## LOC100500660 – GRAM domain-containing protein in Glycine max [C6T2E5]

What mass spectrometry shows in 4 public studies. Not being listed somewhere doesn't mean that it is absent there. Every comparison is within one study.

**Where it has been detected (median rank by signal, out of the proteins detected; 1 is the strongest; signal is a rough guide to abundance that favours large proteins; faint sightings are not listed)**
seed — #1000 of 3500 (1 study)
leaf — #2200 of 7200 (1 study)
radicle — #1600 of 3100 (1 study)
root — #2600 of 5500 (1 study)